## XP_020930365.1, long-chain-fatty-acid--CoA ligase 1 isoform X1 in Sus scrofa

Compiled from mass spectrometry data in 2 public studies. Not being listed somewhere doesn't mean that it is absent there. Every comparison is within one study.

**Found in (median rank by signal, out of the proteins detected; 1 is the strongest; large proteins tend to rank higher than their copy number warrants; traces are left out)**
• skeletal muscle (upper arm); #110 of 1600 (1 study)
• skeletal muscle (thigh); #120 of 1700 (1 study)
• heart; #150 of 1300 (2 studies, 140 to 150)
• skeletal muscle; #320 of 1800 (2 studies, 130 to 500)
• biceps femoris muscle; #280 of 910 (1 study)
• triceps brachii muscle; #330 of 950 (1 study)

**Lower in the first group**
• skeletal muscle of domestic pigs; DMD exon 52 deletion vs wild type, younger than 1 week: 1.8× (n=4)